Title: RGD1311783 (Protein RGD1311783) in Rattus norvegicus

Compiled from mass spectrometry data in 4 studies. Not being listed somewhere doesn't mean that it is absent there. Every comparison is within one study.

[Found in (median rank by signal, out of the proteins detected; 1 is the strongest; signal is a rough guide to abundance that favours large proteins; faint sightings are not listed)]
cortical neurons; #3200 of 4700 (1 study)
neurointermediate lobe of pituitary; #5200 of 7800 (1 study)

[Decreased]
thapsigargin 200 nM (16 h) vs untreated [rat INS-1E insulinoma cells]: 1.4-fold (n=2)
thapsigargin 200 nM (24 h) vs untreated [rat INS-1E insulinoma cells]: 1.4-fold (n=2)

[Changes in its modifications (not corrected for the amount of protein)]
S45 phosphorylation (D3ZLX2): DNP vs untreated [differentiated rat L6 myotubes]: 3.1-fold higher (n=4)
S45 phosphorylation (D3ZLX2): aripiprazole vs untreated [differentiated rat L6 myotubes]: 5.2-fold higher (n=4)
S45 phosphorylation (D3ZLX2): hyperosmotic stress vs untreated [differentiated rat L6 myotubes]: 1.7-fold higher (n=3)